**Rattus norvegicus Ipo8 (Importin 8)**

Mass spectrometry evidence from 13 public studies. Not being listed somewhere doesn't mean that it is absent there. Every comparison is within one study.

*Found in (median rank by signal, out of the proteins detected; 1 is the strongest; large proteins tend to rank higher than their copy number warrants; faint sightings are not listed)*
- heart primordium — rank 1800 of 7200 (1 study)
- INS-1E cells — rank 2700 of 10000 (1 study)
- primitive heart tube — rank 2300 of 7100 (1 study)
- RCS cells — rank 1900 of 3400 (1 study)
- PC12 cells — rank 2300 of 3900 (1 study)
- cultured neuronal cells — rank 2900 of 6300 (1 study)
- Sertoli cells — rank 2400 of 4400 (1 study)
- astrocytes — rank 2300 of 3700 (1 study)
- INS-1 cells — rank 3100 of 5000 (1 study)
- NR8383 cells — rank 4000 of 6000 (1 study)
- spinal cord — rank 4400 of 7100 (1 study)
- neurointermediate lobe of pituitary — rank 4600 of 7400 (2 studies, 4100 to 5000)

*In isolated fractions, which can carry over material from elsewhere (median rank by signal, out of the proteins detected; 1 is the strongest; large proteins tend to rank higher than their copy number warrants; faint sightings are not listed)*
- INS-1E cells, cytoplasm — rank 1500 of 6800 (1 study)

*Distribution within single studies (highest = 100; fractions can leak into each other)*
- fractions of INS-1E cells: cytoplasm 100, whole 39, nucleus 7, membranes 5

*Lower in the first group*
- angiotumoroid (tumor cells plus microvascular fragments) vs microvascular fragment spheroid [angiotumoroids of primary rat breast tumor cells co-cultured with adipose-derived microvascular fragments in low-attachment culture vs spheroids of rat adipose-derived microvascular fragments grown in low-attachment culture]: 1.6× (n=4)

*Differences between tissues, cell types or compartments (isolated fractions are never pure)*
- cytoplasm vs total lysate [Rattus norvegicus INS-1E cells]: 1.9× higher (n=3)
- membrane fraction vs total lysate [Rattus norvegicus INS-1E cells]: 10× lower (n=3)
- nucleus vs total lysate [Rattus norvegicus INS-1E cells]: 5.5× lower (n=3)